## Gallus gallus Large ribosomal subunit protein eL33 (RPL35A)

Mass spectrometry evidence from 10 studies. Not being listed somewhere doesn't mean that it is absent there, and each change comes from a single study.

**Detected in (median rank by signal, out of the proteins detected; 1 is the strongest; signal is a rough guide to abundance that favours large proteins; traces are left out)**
• chondrogenic micromass culture	rank 110 of 5900 (1 study)
• liver	rank 310 of 3300 (2 studies, 160 to 460)
• skeletal muscle	rank 200 of 1000 (1 study)
• midbrain	rank 540 of 5800 (1 study)
• DT40 cells	rank 580 of 5100 (2 studies, 450 to 700)
• embryonic fibroblasts	rank 410 of 2300 (1 study)
• brain	rank 1100 of 6300 (1 study)
• bursa of Fabricius (Gallus gallus with Reticuloendotheliosis virus)	rank 1500 of 5600 (1 study)

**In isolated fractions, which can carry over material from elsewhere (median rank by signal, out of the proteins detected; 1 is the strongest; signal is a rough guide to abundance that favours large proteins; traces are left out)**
• DT40 cells, chromatin	rank 270 of 4200 (1 study)

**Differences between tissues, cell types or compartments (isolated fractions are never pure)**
• migrasomes (collagen) vs cell body — Gallus gallus embryo cells — 2.2-fold higher (n=3)